ddx31 ATP-dependent RNA helicase in Danio rerio [A2BFD2]

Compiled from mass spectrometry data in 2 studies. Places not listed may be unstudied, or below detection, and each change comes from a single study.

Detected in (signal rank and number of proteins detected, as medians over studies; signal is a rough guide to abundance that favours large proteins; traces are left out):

- PAC2 cells: no. 2500 of 6400 (1 study)
- larval trunk: no. 3800 of 6800 (1 study)

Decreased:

- zebrafish PAC2 embryonic cell line cultured cells; day 14 (stationary phase) vs day 8 (exponential phase): 1.5x (n=4)
- zebrafish PAC2 embryonic cell line cultured cells; day 18 (early stationary phase) vs day 7 (mid-exponential phase): 1.5x (n=3)